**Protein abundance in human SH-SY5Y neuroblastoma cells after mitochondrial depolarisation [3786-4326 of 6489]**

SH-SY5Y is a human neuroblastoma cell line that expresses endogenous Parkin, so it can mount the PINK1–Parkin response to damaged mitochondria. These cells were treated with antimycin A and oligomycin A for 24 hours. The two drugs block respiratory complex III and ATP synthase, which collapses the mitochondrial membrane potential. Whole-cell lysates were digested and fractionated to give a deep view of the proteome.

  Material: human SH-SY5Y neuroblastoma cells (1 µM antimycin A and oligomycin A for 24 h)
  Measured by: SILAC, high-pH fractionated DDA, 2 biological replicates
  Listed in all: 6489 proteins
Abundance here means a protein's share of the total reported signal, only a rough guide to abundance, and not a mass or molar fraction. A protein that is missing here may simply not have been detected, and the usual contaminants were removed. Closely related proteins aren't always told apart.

Rank	Symbol	Amount (ppm)
3786	LENG8	11
3787	BORCS7	11
3788	POLD3	11
3789	SETD3	11
3790	OS9	11
3791	USP13	11
3792	LMAN2L	11
3793	PHF23	11
3794	HDDC2	11
3795	PIH1D1	11
3796	PTPN9	11
3797	TMEM263	11
3798	NCOA7	11
3799	SLC30A9	11
3800	TMED1	11
3801	WDR45B	11
3802	DOLPP1	11
3803	MTPAP	11
3804	MGMT	11
3805	NADK2	11
3806	SHMT1	11
3807	LSG1	11
3808	RPAIN	11
3809	DVL2	11
3810	BLM	10
3811	ARMC6	10
3812	DLGAP4	10
3813	TMEM30A	10
3814	DDX59	10
3815	TOR1AIP2	10
3816	ATG7	10
3817	ZNF629	10
3818	ACSF3	10
3819	CENPC	10
3820	TRAPPC11	10
3821	ASDURF	10
3822	ALG8	10
3823	PUDP	10
3824	UBE2A	10
3825	CKS1B	10
3826	ERCC2	10
3827	PRKACG	10
3828	CLASRP	10
3829	MED1	10
3830	SETMAR	10
3831	SIRT1	10
3832	AMT	10
3833	RPS19BP1	10
3834	TSSC4	10
3835	GEMIN7	10
3836	RIOK1	10
3837	GABPB1	10
3838	MLLT11	10
3839	PATL1	10
3840	PTP4A2	10
3841	DCTN6	10
3842	CHCHD1	10
3843	SPEN	10
3844	RALBP1	10
3845	URGCP	10
3846	CCS	10
3847	MPV17	10
3848	MEAF6	10
3849	MLLT1	10
3850	FBXO7	10
3851	SOD2	10
3852	CNPY4	10
3853	NFYA	10
3854	TRIP11	10
3855	RABGEF1	10
3856	RBM5	10
3857	COG5	10
3858	NR2C2	10
3859	TADA3	10
3860	KCTD12	10
3861	KTI12	9.9
3862	UBL7	9.9
3863	SCAF8	9.9
3864	DPH2	9.9
3865	UBE2T	9.9
3866	SRCAP	9.9
3867	ACBD6	9.9
3868	NFS1	9.9
3869	EPN2	9.8
3870	BRD1	9.8
3871	MPHOSPH6	9.8
3872	GPALPP1	9.8
3873	GSTA4	9.8
3874	TERF2	9.8
3875	EGLN1	9.8
3876	DNASE2	9.8
3877	ALG13	9.7
3878	MVB12B	9.7
3879	ARL8B	9.7
3880	CCZ1B/CCZ1	9.7
3881	MEAK7	9.7
3882	TRAPPC8	9.7
3883	OSGEP	9.7
3884	SLC12A9	9.7
3885	GABARAP/GABARAPL1	9.7
3886	SERPINB1	9.7
3887	POLR1G	9.7
3888	INPP5K	9.7
3889	RIMBP2	9.7
3890	GPATCH11	9.6
3891	PCBP4	9.6
3892	UVSSA	9.6
3893	SAP30	9.6
3894	HINT3	9.6
3895	RMC1	9.6
3896	ANGEL2	9.6
3897	WDCP	9.6
3898	ITGA2	9.6
3899	ZNF609	9.6
3900	NAGLU	9.6
3901	VAMP2	9.5
3902	SUPT4H1	9.5
3903	MFN1	9.5
3904	CIZ1	9.5
3905	LAMTOR4	9.5
3906	AGAP1	9.5
3907	MRM3	9.5
3908	LRRC8C	9.5
3909	STK11IP	9.5
3910	NDUFA2	9.4
3911	COA1	9.4
3912	MYADM	9.4
3913	STK38L	9.4
3914	PRORP	9.4
3915	BLOC1S1	9.4
3916	HAUS8	9.4
3917	OGFOD3	9.4
3918	FHIP2A	9.4
3919	SPNS1	9.4
3920	RRAGA	9.3
3921	GCFC2	9.3
3922	ADAM10	9.3
3923	COG8	9.3
3924	PPT2	9.3
3925	C5orf24	9.3
3926	BRD8	9.3
3927	LRRC58	9.3
3928	ALG11	9.3
3929	METTL1	9.3
3930	KATNAL1	9.3
3931	LRRC57	9.3
3932	NSMCE4A	9.3
3933	ZFP91	9.3
3934	MAOA	9.2
3935	ARID4B	9.2
3936	POLRMT	9.2
3937	TOM1	9.2
3938	NUDT3	9.2
3939	INPP4A	9.2
3940	TMEM68	9.2
3941	TAB1	9.2
3942	ACTR5	9.2
3943	NSA2	9.1
3944	NHEJ1	9.1
3945	KIFAP3	9.1
3946	LRCH3	9.1
3947	RAP1A	9.1
3948	RP9	9.1
3949	SMARCA2	9.1
3950	PPOX	9.1
3951	ACBD5	9.1
3952	SLX9	9.1
3953	MAP2K7	9.1
3954	MRPL57	9.1
3955	OSBPL3	9.1
3956	CUTC	9.1
3957	POLR2G	9
3958	OSBPL11	9
3959	FAH	9
3960	PIK3R2	9
3961	PCIF1	9
3962	CCNY	9
3963	MTHFD2	9
3964	GIT2	9
3965	FKBP14	9
3966	SCFD2	9
3967	CELF3	9
3968	PYURF	8.9
3969	KIFC1	8.9
3970	PTTG1IP	8.9
3971	PPP1R18	8.9
3972	BRD9	8.9
3973	CHMP4A	8.9
3974	CLYBL	8.9
3975	FRYL	8.9
3976	CCNL1	8.9
3977	BAG1	8.9
3978	PHF2	8.9
3979	TRAPPC12	8.9
3980	GGA3	8.9
3981	WDR7	8.8
3982	ZNF280D	8.8
3983	INCENP	8.8
3984	ZSWIM8	8.8
3985	MZT2B/MZT2A	8.8
3986	MFSD10	8.8
3987	SEC61G	8.8
3988	ACSS2	8.8
3989	ZNF30	8.8
3990	PYCR3	8.7
3991	LRRFIP2	8.7
3992	TRMT2A	8.7
3993	ZNF143	8.7
3994	PHAX	8.7
3995	TPX2	8.7
3996	MRPS25	8.7
3997	GGA2	8.7
3998	HMGN3	8.7
3999	ARSA	8.7
4000	CAMK2G/CAMK2B	8.7
4001	MOB2	8.7
4002	FADS2	8.7
4003	IGBP1	8.6
4004	ANKRD13B/ANKRD13D	8.6
4005	DHX35	8.6
4006	DDX55	8.6
4007	BCR	8.6
4008	USP8	8.6
4009	PKLR	8.6
4010	WDR89	8.6
4011	ABRACL	8.6
4012	ITPK1	8.6
4013	DEGS1	8.6
4014	GEMIN6	8.6
4015	CDC42BPA	8.6
4016	ITPR2	8.5
4017	MBOAT7	8.5
4018	RAB23	8.5
4019	BLVRB	8.5
4020	POLDIP2	8.5
4021	PTGFRN	8.5
4022	FUNDC2	8.5
4023	RILPL1	8.5
4024	CCP110	8.5
4025	MCU	8.5
4026	CHUK	8.5
4027	PARD3	8.5
4028	PRIM1	8.5
4029	ARL6	8.5
4030	MAPK14	8.5
4031	COMMD4	8.5
4032	MED22	8.5
4033	FAM221A	8.5
4034	TPRKB	8.5
4035	AKT2	8.5
4036	RAB39B	8.5
4037	MRPL30	8.5
4038	ATPAF2	8.4
4039	AGPAT4	8.4
4040	EHBP1	8.4
4041	ERMP1	8.4
4042	GTF2A2	8.4
4043	ZNF329	8.4
4044	BCAP29	8.4
4045	TAF6	8.4
4046	NOM1	8.4
4047	COMMD1	8.4
4048	LLPH	8.4
4049	FGD4	8.4
4050	IQGAP2	8.4
4051	PGAP1	8.4
4052	UNC13B	8.4
4053	C2CD5	8.3
4054	GM2A	8.3
4055	MYCBP	8.3
4056	ATP7A	8.3
4057	ATG16L1	8.3
4058	CARS2	8.3
4059	TFB1M	8.3
4060	IGLON5	8.3
4061	VPS26C	8.3
4062	NABP2	8.3
4063	IFT25	8.3
4064	RSL24D1	8.3
4065	SLAIN2	8.3
4066	TIMELESS	8.3
4067	NT5C3A	8.3
4068	HMBOX1	8.3
4069	KMT2A	8.2
4070	HPCAL4	8.2
4071	ERGIC3	8.2
4072	NVL	8.2
4073	OTULIN	8.2
4074	CRYZL1	8.2
4075	FNBP4	8.2
4076	RAB32	8.2
4077	SLC39A10	8.2
4078	KCTD1	8.2
4079	HELLS	8.2
4080	HCCS	8.2
4081	WDR44	8.2
4082	ZFP62	8.2
4083	CDK13	8.1
4084	MRPL32	8.1
4085	RBM19	8.1
4086	COG6	8.1
4087	MED4	8.1
4088	TBC1D9B	8.1
4089	THAP11	8.1
4090	CHAF1B	8.1
4091	RAB8B	8.1
4092	PEX16	8.1
4093	MAPK8	8.1
4094	CCNK	8.1
4095	HEXIM1	8.1
4096	ICA1	8.1
4097	PRMT6	8.1
4098	REEP2	8
4099	NCK1	8
4100	GTF2H3	8
4101	RINT1	8
4102	PCYT1A	8
4103	TRAPPC4	8
4104	PRSS12	8
4105	PPP3CB	8
4106	HS2ST1	8
4107	SCAF11	7.9
4108	PDK1	7.9
4109	DYRK1A	7.9
4110	SH3BP5L	7.9
4111	LGMN	7.9
4112	IER3IP1	7.9
4113	CNOT11	7.9
4114	C11orf68	7.9
4115	ANLN	7.9
4116	CDKN2C	7.9
4117	C11orf98	7.9
4118	FBXO2	7.9
4119	TAF5	7.8
4120	REPIN1	7.8
4121	TTYH3	7.8
4122	RXRB	7.8
4123	OSBPL1A	7.8
4124	MINDY3	7.8
4125	PEX11B	7.8
4126	POLR2I	7.8
4127	GMDS	7.8
4128	NEDD1	7.8
4129	PSMG3	7.8
4130	MRPL52	7.8
4131	PAM	7.7
4132	CDR2L	7.7
4133	TUT1	7.7
4134	GOLT1B	7.7
4135	GNAZ	7.7
4136	MTMR2	7.7
4137	CPLX1	7.7
4138	ELOVL1	7.7
4139	BRI3BP	7.7
4140	RFX5	7.7
4141	RBM4B	7.7
4142	BLOC1S2	7.7
4143	ING1	7.6
4144	EHHADH	7.6
4145	SBNO1	7.6
4146	UBE2L6	7.6
4147	RWDD4	7.6
4148	PTPRN2	7.6
4149	MED27	7.6
4150	GALNS	7.6
4151	RDH13	7.6
4152	NCS1	7.6
4153	UIMC1	7.6
4154	WASHC3	7.6
4155	ULK3	7.6
4156	TOR1B	7.6
4157	ANKS1A	7.5
4158	PPP2CB	7.5
4159	SERF2	7.5
4160	DCLK2	7.5
4161	ZWILCH	7.5
4162	STBD1	7.5
4163	LMF2	7.5
4164	WASH3P/WASH2P/WASHC1/…	7.5
4165	PEX3	7.5
4166	BCS1L	7.5
4167	SLIT1	7.5
4168	ERI1	7.5
4169	TGFBRAP1	7.4
4170	PBX3	7.4
4171	ARL6IP6	7.4
4172	POLG2	7.4
4173	GMPPA	7.4
4174	QTRT2	7.4
4175	CHAF1A	7.4
4176	ATP2B3	7.4
4177	PPP6R2	7.3
4178	AGO3	7.3
4179	NUSAP1	7.3
4180	WDR6	7.3
4181	MED16	7.3
4182	ANO10	7.3
4183	PDPK1/PDPK2P	7.3
4184	GLIPR2	7.3
4185	VCPIP1	7.3
4186	KYAT1	7.3
4187	AAMP	7.3
4188	ESRRG	7.3
4189	YIPF4	7.3
4190	ZZEF1	7.3
4191	STX4	7.3
4192	NISCH	7.3
4193	TAF2	7.3
4194	RABGGTB	7.3
4195	HSP90AB4P	7.3
4196	PDCL	7.3
4197	ARL2BP	7.3
4198	VPS39	7.3
4199	NMNAT1	7.2
4200	FASTKD5	7.2
4201	FTSJ1	7.2
4202	METTL2B	7.2
4203	TBCEL	7.2
4204	CLCN7	7.2
4205	TRIM46	7.2
4206	HIRA	7.2
4207	GEMIN8	7.2
4208	MAGI1	7.2
4209	RBMX2	7.2
4210	CSRP1	7.1
4211	HIGD1A	7.1
4212	EI24	7.1
4213	TTI2	7.1
4214	CNOT4	7.1
4215	F8A1	7.1
4216	POLA2	7.1
4217	INTS12	7.1
4218	MBOAT2	7.1
4219	SMAD5	7.1
4220	TIMM29	7.1
4221	TBX2	7.1
4222	FKBP11	7.1
4223	YBX2	7
4224	CCNH	7
4225	SPATS2	7
4226	TCF3	7
4227	HAUS5	7
4228	GOLPH3L	7
4229	NUP42	7
4230	CENPF	7
4231	LRCH2	7
4232	RADIL	7
4233	TAF4	7
4234	MRPS33	7
4235	CHM	7
4236	GNG7	7
4237	MZT1	7
4238	KDM1B	7
4239	SORBS3	7
4240	PITPNC1	7
4241	ASAP1	7
4242	PRR36	7
4243	CLP1	6.9
4244	SNTB2	6.9
4245	POLR3D	6.9
4246	HAUS3	6.9
4247	EXOC6B	6.9
4248	LRRC4B	6.9
4249	GK/GK3	6.9
4250	LPCAT4	6.9
4251	PWWP2A	6.9
4252	CLK4	6.9
4253	PPP4R1	6.9
4254	NBN	6.9
4255	ZFYVE1	6.9
4256	MSRB2	6.9
4257	PALM3	6.9
4258	TMEM229A	6.9
4259	HSPB6	6.9
4260	CPT1C	6.9
4261	RWDD1	6.8
4262	CDK7	6.8
4263	EZH2	6.8
4264	INTS15	6.8
4265	SLC25A40	6.8
4266	MPG	6.8
4267	RUNDC3A	6.8
4268	DVL1P1/DVL1	6.8
4269	PPP2R1B	6.8
4270	CHMP3	6.8
4271	KIAA1143	6.8
4272	NCAPD3	6.8
4273	EYA3	6.8
4274	AVEN	6.8
4275	SLIT3	6.8
4276	SPC25	6.8
4277	PRR14	6.8
4278	RGPD3	6.8
4279	TPD52	6.7
4280	ZNF146	6.7
4281	MED15	6.7
4282	COA7	6.7
4283	DPH5	6.7
4284	STX6	6.7
4285	ZNF830	6.7
4286	ASRGL1	6.7
4287	FUCA1	6.7
4288	HDAC3	6.7
4289	CCDC50	6.6
4290	TIMMDC1	6.6
4291	RCC1L	6.6
4292	CYBC1	6.6
4293	WIPF1	6.6
4294	VPS72	6.6
4295	PDCD2L	6.6
4296	YIF1A	6.6
4297	RTN4	6.6
4298	DHX40	6.6
4299	FAM107B	6.6
4300	MED12	6.6
4301	PARG	6.6
4302	MNAT1	6.6
4303	POLR2L	6.6
4304	RBM20	6.6
4305	PANX1	6.5
4306	YOD1	6.5
4307	CDC34	6.5
4308	PPP1R13L	6.5
4309	ITFG1	6.5
4310	TOP3B	6.5
4311	PRKD3	6.5
4312	INSM2	6.5
4313	PDRG1	6.5
4314	GCC1	6.5
4315	SLC35B2	6.5
4316	PGS1	6.5
4317	USP34	6.5
4318	PHACTR4	6.5
4319	HAX1	6.5
4320	ARID3B	6.5
4321	ORMDL3	6.5
4322	RPUSD2	6.5
4323	PRKAA2	6.5
4324	RABEP2	6.5
4325	CXADR	6.5
4326	RAB24	6.5